# ENSG00000262304 readthrough, FGGY_N domain-containing protein (ENSG00000262304), Homo sapiens

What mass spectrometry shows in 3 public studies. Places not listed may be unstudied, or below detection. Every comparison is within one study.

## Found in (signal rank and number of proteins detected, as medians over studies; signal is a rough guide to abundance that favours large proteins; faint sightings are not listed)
- subcutaneous adipose tissue  no. 1100 of 3900 (1 study)
- hESC-derived organoids  no. 2900 of 7200 (1 study)
- cultured adipocytes  no. 3400 of 6000 (1 study)